## Drosophila melanogaster spg, Sponge, isoform D

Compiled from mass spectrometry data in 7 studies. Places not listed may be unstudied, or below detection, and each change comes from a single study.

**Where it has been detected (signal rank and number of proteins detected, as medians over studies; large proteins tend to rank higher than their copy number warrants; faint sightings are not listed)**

S2R+ cells	rank 1500 of 4200 (1 study)
head	rank 2800 of 5800 (2 studies, 2600 to 3100)
prepupa	rank 4800 of 6900 (1 study)

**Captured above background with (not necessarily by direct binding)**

anti-BRP immunoprecipitation vs IgG control — immunoprecipitates from synaptosome preparations of adult Drosophila melanogaster heads — 270-fold (n=4)
FLAG-dIntS13 wild-type pull-down vs naive cells pull-down — anti-FLAG pull-downs from nuclear extracts of Drosophila S2 cells — 4.5-fold (n=3)
hangover-GFP anti-GFP IP vs untagged control anti-GFP IP — nuclear extracts of Drosophila S2 cells — 9-fold (n=3)